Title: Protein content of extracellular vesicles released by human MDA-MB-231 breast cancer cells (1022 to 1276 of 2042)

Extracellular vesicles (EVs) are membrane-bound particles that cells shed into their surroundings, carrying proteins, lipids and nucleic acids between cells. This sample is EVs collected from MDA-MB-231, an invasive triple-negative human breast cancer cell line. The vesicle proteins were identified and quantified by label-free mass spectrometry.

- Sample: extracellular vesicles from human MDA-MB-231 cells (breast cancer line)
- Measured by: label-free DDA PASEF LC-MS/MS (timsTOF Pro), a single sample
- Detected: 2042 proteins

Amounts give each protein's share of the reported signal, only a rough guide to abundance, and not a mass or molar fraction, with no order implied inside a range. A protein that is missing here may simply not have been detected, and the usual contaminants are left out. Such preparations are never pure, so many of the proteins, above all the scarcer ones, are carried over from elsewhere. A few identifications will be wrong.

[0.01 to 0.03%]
Alpha-1B-glycoprotein (A1BG) [P04217]: usual location: secreted; ATP-binding cassette sub-family F member 2 (ABCF2) [Q9UG63]; Medium-chain specific acyl-CoA dehydrogenase, mitochondrial (ACADM) [P11310]: usual location: mitochondrion; Acetyl-CoA acetyltransferase, mitochondrial (ACAT1) [P24752]: usual location: mitochondrion; Low molecular weight phosphotyrosine protein phosphatase (ACP1) [P24666]: usual location: cytoplasm; Fatty acid CoA ligase Acsl3 (ACSL3) [O95573]: usual location: mitochondrion and peroxisome; Actin-like protein 6A (ACTL6A) [O96019]: usual location: nucleus; Arf-GAP with GTPase, ANK repeat and PH domain-containing protein 1 (AGAP1) [Q9UPQ3]: usual location: cytoplasm; Alkyldihydroxyacetonephosphate synthase, peroxisomal (AGPS) [O00116]: usual location: peroxisome; S-adenosylhomocysteine hydrolase-like protein 1 (AHCYL1) [O43865]: usual location: endoplasmic reticulum and cytoplasm; Aminoacyl tRNA synthase complex-interacting multifunctional protein 1 (AIMP1) [Q12904]: usual location: nucleus and cytoplasm; Aminoacyl tRNA synthase complex-interacting multifunctional protein 2 (AIMP2) [Q13155]: usual location: cytoplasm and cytosol; Adenylate kinase isoenzyme 1 (AK1) [P00568]: usual location: cytoplasm; CD166 antigen (ALCAM) [Q13740]: usual location: cell membrane and cell projection; Aldehyde dehydrogenase, mitochondrial (ALDH2) [P05091]: usual location: mitochondrion; Aldehyde dehydrogenase, dimeric NADP-preferring (ALDH3A1) [P30838]: usual location: cytoplasm; Ankyrin-1 (ANK1) [P16157]: usual location: cytoplasm and cytoskeleton; Anillin (ANLN) [Q9NQW6]: usual location: nucleus and cytoplasm; Acidic leucine-rich nuclear phosphoprotein 32 family member B (ANP32B) [Q92688]: usual location: nucleus and cytoplasm; Annexin A8 (ANXA8) [P13928]; Annexin A8-like protein 1 (ANXA8L1) [Q5VT79]; AP-2 complex subunit alpha-1 (AP2A1) [O95782]: usual location: cell membrane and membrane; AP-2 complex subunit sigma (AP2S1) [P53680]: usual location: cell membrane and membrane; Adipocyte plasma membrane-associated protein (APMAP) [Q9HDC9]: usual location: membrane; Rho guanine nucleotide exchange factor 1 (ARHGEF1) [Q92888]: usual location: cytoplasm and membrane.
PRA1 family protein 3 (ARL6IP5) [O75915]: usual location: endoplasmic reticulum and cell membrane; Actin-related protein 2/3 complex subunit 1A (ARPC1A) [Q92747]: usual location: cytoplasm and cytoskeleton; Actin-related protein 2/3 complex subunit 5 (ARPC5) [O15511]: usual location: cytoplasm and cytoskeleton; Aspartyl/asparaginyl beta-hydroxylase (ASPH) [Q12797]: usual location: endoplasmic reticulum and sarcoplasmic reticulum membrane; Sarcoplasmic/endoplasmic reticulum calcium ATPase 3 (ATP2A3) [Q93084]: usual location: nucleus and endoplasmic reticulum; V-type proton ATPase subunit d 1 (ATP6V0D1) [P61421]: usual location: membrane and lysosome; V-type proton ATPase subunit G 1 (ATP6V1G1) [O75348]: usual location: apical cell membrane; Biliverdin reductase A (BLVRA) [P53004]: usual location: cytoplasm and cytosol; Golgi-resident adenosine 3',5'-bisphosphate 3'-phosphatase (BPNT2) [Q9NX62]: usual location: Golgi; Transcription factor BTF3 (BTF3) [P20290]: usual location: cytoplasm and nucleus; Calcium-binding protein 39 (CAB39) [Q9Y376]: usual location: cytoplasm; Calcium-binding protein 39-like (CAB39L) [Q9H9S4]; Calpain-5 (CAPN5) [O15484]; Histone-arginine methyltransferase CARM1 (CARM1) [Q86X55]: usual location: nucleus and cytoplasm; Carbonyl reductase [NADPH] 1 (CBR1) [P16152]: usual location: cytoplasm; CD276 antigen (CD276) [Q5ZPR3]: usual location: membrane; Complement factor B (CFB) [P00751]: usual location: secreted and cell surface; Cingulin (CGN) [Q9P2M7]: usual location: cell junction and tight junction; Cysteine and histidine-rich domain-containing protein 1 (CHORDC1) [Q9UHD1]; Calcineurin B homologous protein 1 (CHP1) [Q99653]: usual location: nucleus and cytoplasm; Creatine kinase U-type, mitochondrial (CKMT1A) [P12532]: usual location: mitochondrion; COP9 signalosome complex subunit 6 (COPS6) [Q7L5N1]: usual location: nucleus and cytoplasm; Copine-5 (CPNE5) [Q9HCH3]: usual location: perikaryon and cell projection; Crk-like protein (CRKL) [P46109]; Casein kinase II subunit alpha' (CSNK2A2) [P19784]: usual location: nucleus and cytoplasm.
Catenin alpha-1 (CTNNA1) [P35221]: usual location: cytoplasm and cytoskeleton; Cullin-4B (CUL4B) [Q13620]: usual location: cytoplasm and nucleus; Cytochrome b5 (CYB5A) [P00167]: usual location: endoplasmic reticulum and microsome membrane; DNA damage-binding protein 1 (DDB1) [Q16531]: usual location: cytoplasm and nucleus; Probable ATP-dependent RNA helicase DDX17 (DDX17) [Q92841]: usual location: nucleus and nucleolus; Probable ATP-dependent RNA helicase DDX6 (DDX6) [P26196]: usual location: cytoplasm and p-body; 2,4-dienoyl-CoA reductase [(3E)-enoyl-CoA-producing], mitochondrial (DECR1) [Q16698]: usual location: mitochondrion; Protein diaphanous homolog 1 (DIAPH1) [O60610]: usual location: cell membrane and cell projection; Disco-interacting protein 2 homolog B (DIP2B) [Q9P265]: usual location: cell projection and dendrite; Dihydrolipoyllysine-residue acetyltransferase component of pyruvate dehydrogenase complex, mitochondrial (DLAT) [P10515]: usual location: mitochondrion; Dipeptidyl peptidase 3 (DPP3) [Q9NY33]: usual location: cytoplasm and cytosol; Cytoplasmic dynein 1 intermediate chain 2 (DYNC1I2) [Q13409]: usual location: cytoplasm and cytoskeleton; Dysferlin (DYSF) [O75923]: usual location: cell membrane and sarcolemma; Endothelin-converting enzyme 1 (ECE1) [P42892]: usual location: cell membrane; Eukaryotic translation elongation factor 1 epsilon-1 (EEF1E1) [O43324]: usual location: cytoplasm and cytosol; Eukaryotic translation initiation factor 2 subunit 3 (EIF2S3) [P41091]: usual location: cytoplasm and cytosol; Eukaryotic translation initiation factor 2 subunit 3B (EIF2S3B) [Q2VIR3]; Eukaryotic translation initiation factor 3 subunit K (EIF3K) [Q9UBQ5]: usual location: nucleus and cytoplasm; Eukaryotic translation initiation factor 4E (EIF4E) [P06730]: usual location: cytoplasm and p-body; Eukaryotic translation initiation factor 5 (EIF5) [P55010]: usual location: cytoplasm; Echinoderm microtubule-associated protein-like 4 (EML4) [Q9HC35]: usual location: cytoplasm and cytoskeleton; Beta-enolase (ENO3) [P13929]: usual location: cytoplasm; Erbin (ERBIN) [Q96RT1]: usual location: cell junction and hemidesmosome; Endoplasmic reticulum resident protein 44 (ERP44) [Q9BS26]: usual location: endoplasmic reticulum; Eukaryotic peptide chain release factor subunit 1 (ETF1) [P62495]: usual location: cytoplasm.
Protein FAM3C (FAM3C) [Q92520]: usual location: secreted and cytoplasmic vesicle; Peptidyl-prolyl cis-trans isomerase FKBP3 (FKBP3) [Q00688]: usual location: nucleus; Ras GTPase-activating protein-binding protein 1 (G3BP1) [Q13283]: usual location: cytoplasm and cytosol; Glyceraldehyde-3-phosphate dehydrogenase, testis-specific (GAPDHS) [O14556]: usual location: cytoplasm; Golgi-specific brefeldin A-resistance guanine nucleotide exchange factor 1 (GBF1) [Q92538]: usual location: Golgi and endoplasmic reticulum; ATPase GET3 (GET3) [O43681]: usual location: cytoplasm and endoplasmic reticulum; Gamma-glutamylcyclotransferase (GGCT) [O75223]; PDZ domain-containing protein GIPC1 (GIPC1) [O14908]: usual location: cytoplasm and membrane; Glutaredoxin-3 (GLRX3) [O76003]: usual location: cytoplasm and cytosol; Glutamate dehydrogenase 2, mitochondrial (GLUD2) [P49448]: usual location: mitochondrion; Aspartate aminotransferase, cytoplasmic (GOT1) [P17174]: usual location: cytoplasm; Eukaryotic peptide chain release factor GTP-binding subunit ERF3A (GSPT1) [P15170]; Glutathione reductase, mitochondrial (GSR) [P00390]: usual location: mitochondrion and cytoplasm; Histone H2B type 1-K (H2BC12) [O60814]: usual location: nucleus and chromosome; Histone H2B type F-S (H2BC12L) [P57053]: usual location: nucleus and chromosome; Histone H2B type 1-L (H2BC13) [Q99880]: usual location: nucleus and chromosome; Histone H2B type 1-M (H2BC14) [Q99879]: usual location: nucleus and chromosome; Histone H2B type 1-N (H2BC15) [Q99877]: usual location: nucleus and chromosome; Histone H2B type 2-F (H2BC18) [Q5QNW6]: usual location: nucleus and chromosome; Histone H2B type 1-C/E/F/G/I (H2BC4) [P62807]: usual location: nucleus and chromosome; Histone H2B type 1-D (H2BC5) [P58876]: usual location: nucleus and chromosome; Histone H2B type 1-H (H2BC9) [Q93079]: usual location: nucleus and chromosome; Factor VII-activating protease (HABP2) [Q14520]: usual location: secreted; Histidine--tRNA ligase, cytoplasmic (HARS1) [P12081]: usual location: cytoplasm; Tyrosine-protein kinase HCK (HCK) [P08631]: usual location: lysosome and membrane.
Hepatocyte growth factor-regulated tyrosine kinase substrate (HGS) [O14964]: usual location: cytoplasm and early endosome membrane; High mobility group protein HMG-I/HMG-Y (HMGA1) [P17096]: usual location: nucleus and chromosome; Hydroxymethylglutaryl-CoA synthase, cytoplasmic (HMGCS1) [Q01581]: usual location: cytoplasm; Heat shock-related 70 kDa protein 2 (HSPA2) [P54652]: usual location: cytoplasm and cytoskeleton; Interferon-induced protein with tetratricopeptide repeats 3 (IFIT3) [O14879]: usual location: cytoplasm and mitochondrion; Cation-independent mannose-6-phosphate receptor (IGF2R) [P11717]: usual location: Golgi and endosome membrane; Importin-9 (IPO9) [Q96P70]: usual location: cytoplasm and nucleus; Integrin alpha-1 (ITGA1) [P56199]: usual location: membrane; Integrin beta-2 (ITGB2) [P05107]: usual location: cell membrane and membrane raft; Lysine--tRNA ligase (KARS1) [Q15046]: usual location: cytoplasm and cytosol; Kinesin-like protein KIF23 (KIF23) [Q02241]: usual location: nucleus and cytoplasm; Kinesin light chain 1 (KLC1) [Q07866]: usual location: cell projection and growth cone; Importin subunit alpha-5 (KPNA1) [P52294]: usual location: cytoplasm and nucleus; Cytosol aminopeptidase (LAP3) [P28838]: usual location: cytoplasm; Mitochondrial proton/calcium exchanger protein (LETM1) [O95202]: usual location: mitochondrion; Galectin-3 (LGALS3) [P17931]: usual location: cytoplasm and nucleus; LIM domain and actin-binding protein 1 (LIMA1) [Q9UHB6]: usual location: cytoplasm and cell junction; Protein lin-7 homolog C (LIN7C) [Q9NUP9]: usual location: cell membrane and basolateral cell membrane; Microtubule-actin cross-linking factor 1, isoforms 1/2/3/4/5 (MACF1) [Q9UPN3]: usual location: cytoplasm and cytoskeleton; Dual specificity mitogen-activated protein kinase kinase 2 (MAP2K2) [P36507]: usual location: cytoplasm and membrane; Dual specificity mitogen-activated protein kinase kinase 3 (MAP2K3) [P46734]; Mitogen-activated protein kinase 1 (MAPK1) [P28482]: usual location: cytoplasm and cytoskeleton; S-adenosylmethionine synthase isoform type-2 (MAT2A) [P31153]; DNA replication licensing factor MCM2 (MCM2) [P49736]: usual location: nucleus and chromosome; Meprin A subunit alpha (MEP1A) [Q16819]: usual location: membrane.
Matrix metalloproteinase-19 (MMP19) [Q99542]: usual location: secreted and extracellular space; MOB kinase activator 1A (MOB1A) [Q9H8S9]; MOB kinase activator 1B (MOB1B) [Q7L9L4]: usual location: cytoplasm and nucleus; Myelin protein zero-like protein 1 (MPZL1) [O95297]: usual location: membrane; DNA mismatch repair protein Msh6 (MSH6) [P52701]: usual location: nucleus and chromosome; Myb-binding protein 1A (MYBBP1A) [Q9BQG0]: usual location: cytoplasm and nucleus; Myosin-1 (MYH1) [P12882]: usual location: cytoplasm and myofibril; Myosin-13 (MYH13) [Q9UKX3]: usual location: cytoplasm and myofibril; Myosin-8 (MYH8) [P13535]: usual location: cytoplasm and myofibril; Myosin regulatory light chain 12A (MYL12A) [P19105]; Myosin regulatory light chain 12B (MYL12B) [O14950]; Unconventional myosin-X (MYO10) [Q9HD67]: usual location: cytoplasm and cytosol; Nicastrin (NCSTN) [Q92542]: usual location: membrane and cytoplasmic vesicle membrane; Na(+)/H(+) exchange regulatory cofactor NHE-RF2 (NHERF2) [Q15599]: usual location: endomembrane system and nucleus; BOS complex subunit NOMO1 (NOMO1) [Q15155]: usual location: endoplasmic reticulum; BOS complex subunit NOMO2 (NOMO2) [Q5JPE7]: usual location: endoplasmic reticulum; BOS complex subunit NOMO3 (NOMO3) [P69849]: usual location: endoplasmic reticulum; Puromycin-sensitive aminopeptidase (NPEPPS) [P55786]: usual location: cytoplasm and cytosol; Puromycin-sensitive aminopeptidase-like protein (NPEPPSL1) [A6NEC2]; NAD(P)H dehydrogenase [quinone] 1 (NQO1) [P15559]: usual location: cytoplasm and cytosol; GTPase NRas (NRAS) [P01111]: usual location: cell membrane and Golgi; RNA cytosine C(5)-methyltransferase NSUN2 (NSUN2) [Q08J23]: usual location: nucleus and nucleolus; ADP-sugar pyrophosphatase (NUDT5) [Q9UKK9]: usual location: nucleus; Nuclear pore complex protein Nup155 (NUP155) [O75694]: usual location: nucleus and nuclear pore complex; Nuclear pore glycoprotein p62 (NUP62) [P37198]: usual location: nucleus and nuclear pore complex.
Prolyl 4-hydroxylase subunit alpha-1 (P4HA1) [P13674]: usual location: endoplasmic reticulum; Protein kinase C and casein kinase substrate in neurons protein 3 (PACSIN3) [Q9UKS6]: usual location: cytoplasm and cell membrane; Poly [ADP-ribose] polymerase 1 (PARP1) [P09874]: usual location: chromosome and nucleus; Prenylcysteine oxidase 1 (PCYOX1) [Q9UHG3]: usual location: lysosome; Programmed cell death protein 10 (PDCD10) [Q9BUL8]: usual location: cytoplasm and Golgi; Pyruvate dehydrogenase E1 component subunit alpha, somatic form, mitochondrial (PDHA1) [P08559]: usual location: mitochondrion; PDZ and LIM domain protein 1 (PDLIM1) [O00151]: usual location: cytoplasm and cytoskeleton; PDZ and LIM domain protein 5 (PDLIM5) [Q96HC4]: usual location: postsynaptic density and presynapse; ATP-dependent 6-phosphofructokinase, muscle type (PFKM) [P08237]: usual location: cytoplasm; Phosphoglycerate mutase 2 (PGAM2) [P15259]; Phosphoglucomutase-1 (PGM1) [P36871]: usual location: cytoplasm; Serine/threonine-protein kinase N2 (PKN2) [Q16513]: usual location: cytoplasm and nucleus; Polyribonucleotide nucleotidyltransferase 1, mitochondrial (PNPT1) [Q8TCS8]: usual location: cytoplasm and mitochondrion; DNA-directed RNA polymerases I, II, and III subunit RPABC3 (POLR2H) [P52434]: usual location: nucleus and nucleolus; NADPH--cytochrome P450 reductase (POR) [P16435]: usual location: endoplasmic reticulum; Calcineurin subunit B type 1 (PPP3R1) [P63098]: usual location: cytoplasm and cytosol; Serine/threonine-protein phosphatase 6 regulatory subunit 3 (PPP6R3) [Q5H9R7]: usual location: cytoplasm and nucleus; cAMP-dependent protein kinase type I-alpha regulatory subunit (PRKAR1A) [P10644]: usual location: cell membrane; cAMP-dependent protein kinase type II-alpha regulatory subunit (PRKAR2A) [P13861]: usual location: cytoplasm and cell membrane; Proteasome subunit alpha type-4 (PSMA4) [P25789]: usual location: cytoplasm and nucleus; Proteasome subunit beta type-1 (PSMB1) [P20618]: usual location: cytoplasm and nucleus; Proteasome subunit beta type-5 (PSMB5) [P28074]: usual location: cytoplasm and nucleus; Inactive tyrosine-protein kinase 7 (PTK7) [Q13308]: usual location: membrane and cell junction; Tyrosine-protein phosphatase non-receptor type 1 (PTPN1) [P18031]: usual location: endoplasmic reticulum; Tyrosine-protein phosphatase non-receptor type 23 (PTPN23) [Q9H3S7]: usual location: nucleus and cytoplasm.
Transcriptional activator protein Pur-alpha (PURA) [Q00577]: usual location: nucleus; Ras-related protein Rab-18 (RAB18) [Q9NP72]: usual location: endoplasmic reticulum and Golgi; Ras-related protein Rab-34 (RAB34) [Q9BZG1]: usual location: cytoplasm and Golgi; RNA-binding protein 25 (RBM25) [P49756]: usual location: nucleus and cytoplasm; RNA-binding protein 39 (RBM39) [Q14498]: usual location: nucleus; Reticulocalbin-2 (RCN2) [Q14257]: usual location: endoplasmic reticulum; Rho-associated protein kinase 2 (ROCK2) [O75116]: usual location: cytoplasm and cell membrane; Ribosomal protein uL24-like (RPL26L1) [Q9UNX3]; Small ribosomal subunit protein eS10 (RPS10) [P46783]: usual location: cytoplasm and nucleus; Small ribosomal subunit protein uS19 (RPS15) [P62841]: usual location: cytoplasm; Small ribosomal subunit protein eS17 (RPS17) [P08708]: usual location: cytoplasm and nucleus; Small ribosomal subunit protein eS21 (RPS21) [P63220]: usual location: cytoplasm and cytosol; Small ribosomal subunit protein eS24 (RPS24) [P62847]: usual location: cytoplasm and nucleus; Protein S100-A2 (S100A2) [P29034]; Scavenger receptor class B member 1 (SCARB1) [Q8WTV0]: usual location: cell membrane and membrane; Syndecan-1 (SDC1) [P18827]: usual location: membrane and secreted; Succinate dehydrogenase [ubiquinone] flavoprotein subunit, mitochondrial (SDHA) [P31040]: usual location: mitochondrion; Septin-10 (SEPTIN10) [Q9P0V9]: usual location: cytoplasm and cytoskeleton; Plasma protease C1 inhibitor (SERPING1) [P05155]: usual location: secreted; Protein SET (SET) [Q01105]: usual location: cytoplasm and cytosol; Secreted frizzled-related protein 1 (SFRP1) [Q8N474]: usual location: secreted; Mitochondrial 2-oxoglutarate/malate carrier protein (SLC25A11) [Q02978]: usual location: mitochondrion; ADP/ATP translocase 3 (SLC25A6) [P12236]: usual location: mitochondrion and membrane; Sodium-coupled neutral amino acid symporter 2 (SLC38A2) [Q96QD8]: usual location: cell membrane; Zinc transporter ZIP10 (SLC39A10) [Q9ULF5]: usual location: cell membrane and apical cell membrane.
Equilibrative nucleobase transporter 1 (SLC43A3) [Q8NBI5]: usual location: basolateral cell membrane; Choline transporter-like protein 2 (SLC44A2) [Q8IWA5]: usual location: cell membrane and mitochondrion; Sodium- and chloride-dependent taurine transporter (SLC6A6) [P31641]: usual location: cell membrane; SRA stem-loop-interacting RNA-binding protein, mitochondrial (SLIRP) [Q9GZT3]: usual location: mitochondrion and nucleus; Structural maintenance of chromosomes protein 3 (SMC3) [Q9UQE7]: usual location: nucleus and chromosome; Structural maintenance of chromosomes protein 4 (SMC4) [Q9NTJ3]: usual location: nucleus and cytoplasm; U5 small nuclear ribonucleoprotein 200 kDa helicase (SNRNP200) [O75643]: usual location: nucleus; Small nuclear ribonucleoprotein Sm D3 (SNRPD3) [P62318]: usual location: cytoplasm and cytosol; NHP2-like protein 1 (SNU13) [P55769]: usual location: nucleus and nucleolus; Sorting nexin-2 (SNX2) [O60749]: usual location: early endosome membrane and cell projection; Signal recognition particle subunit SRP68 (SRP68) [Q9UHB9]: usual location: cytoplasm and nucleus; Signal recognition particle subunit SRP72 (SRP72) [O76094]: usual location: cytoplasm and endoplasmic reticulum; Serrate RNA effector molecule homolog (SRRT) [Q9BXP5]: usual location: nucleus and nucleoplasm; Serine/arginine-rich splicing factor 4 (SRSF4) [Q08170]: usual location: nucleus; Serine/arginine-rich splicing factor 6 (SRSF6) [Q13247]: usual location: nucleus; Serine/arginine-rich splicing factor 9 (SRSF9) [Q13242]: usual location: nucleus; Lupus La protein (SSB) [P05455]: usual location: nucleus; Translocon-associated protein subunit alpha (SSR1) [P43307]: usual location: endoplasmic reticulum; STAM-binding protein (STAMBP) [O95630]: usual location: nucleus and membrane; Serine/threonine-protein kinase 24 (STK24) [Q9Y6E0]: usual location: cytoplasm and nucleus; Dolichyl-diphosphooligosaccharide--protein glycosyltransferase subunit STT3A (STT3A) [P46977]: usual location: endoplasmic reticulum; E3 ubiquitin-protein ligase CHIP (STUB1) [Q9UNE7]: usual location: cytoplasm and nucleus; Syntaxin-12 (STX12) [Q86Y82]: usual location: endosome membrane and Golgi; Succinate--CoA ligase [GDP-forming] subunit beta, mitochondrial (SUCLG2) [Q96I99]: usual location: mitochondrion; Transcription elongation factor SPT5 (SUPT5H) [O00267]: usual location: nucleus.
Synaptotagmin-like protein 4 (SYTL4) [Q96C24]: usual location: membrane and cell membrane; Tubulin-specific chaperone A (TBCA) [O75347]: usual location: cytoplasm and cytoskeleton; FAST kinase domain-containing protein 4 (TBRG4) [Q969Z0]: usual location: mitochondrion; Mitochondrial import inner membrane translocase subunit TIM50 (TIMM50) [Q3ZCQ8]: usual location: mitochondrion and nucleus; Transmembrane emp24 domain-containing protein 7 (TMED7) [Q9Y3B3]: usual location: endoplasmic reticulum and Golgi; Lamina-associated polypeptide 2, isoform alpha (TMPO) [P42166]: usual location: nucleus and chromosome; Mitochondrial import receptor subunit TOM22 homolog (TOMM22) [Q9NS69]: usual location: mitochondrion; Tripeptidyl-peptidase 2 (TPP2) [P29144]: usual location: cytoplasm and nucleus; E3 ubiquitin-protein ligase TRIM33 (TRIM33) [Q9UPN9]: usual location: nucleus; Titin (TTN) [Q8WZ42]: usual location: cytoplasm and nucleus; Thioredoxin reductase 1, cytoplasmic (TXNRD1) [Q16881]: usual location: cytoplasm and nucleus; Thymidine phosphorylase (TYMP) [P19971]; Thymidylate synthase (TYMS) [P04818]: usual location: nucleus and cytoplasm; Ubiquitin-like modifier-activating enzyme 6 (UBA6) [A0AVT1]; Ubiquitin-conjugating enzyme E2 K (UBE2K) [P61086]: usual location: cytoplasm; Ubiquitin-conjugating enzyme E2 variant 1 (UBE2V1) [Q13404]: usual location: nucleus; E3 ubiquitin-protein ligase UBR4 (UBR4) [Q5T4S7]: usual location: cytoplasm and cytoskeleton; UDP-glucose 6-dehydrogenase (UGDH) [O60701]; Protein unc-45 homolog A (UNC45A) [Q9H3U1]: usual location: cytoplasm and perinuclear region; Cytochrome b-c1 complex subunit 7 (UQCRB) [P14927]: usual location: mitochondrion; Cytochrome b-c1 complex subunit Rieske, mitochondrial (UQCRFS1) [P47985]: usual location: mitochondrion; General vesicular transport factor p115 (USO1) [O60763]: usual location: cytoplasm and cytosol; Ubiquitin carboxyl-terminal hydrolase 5 (USP5) [P45974]: usual location: cytoplasm and stress granule; Ubiquitin carboxyl-terminal hydrolase 7 (USP7) [Q93009]: usual location: nucleus and cytoplasm; Utrophin (UTRN) [P46939]: usual location: postsynaptic cell membrane and cytoplasm.
Tryptophan--tRNA ligase, cytoplasmic (WARS1) [P23381]: usual location: cytoplasm; Methylosome protein WDR77 (WDR77) [Q9BQA1]: usual location: nucleus and cytoplasm; Zinc finger CCCH-type antiviral protein 1 (ZC3HAV1) [Q7Z2W4]: usual location: cytoplasm and nucleus; Palmitoyltransferase ZDHHC5 (ZDHHC5) [Q9C0B5]: usual location: cell membrane and synapse; CAAX prenyl protease 1 homolog (ZMPSTE24) [O75844]: usual location: endoplasmic reticulum and nucleus.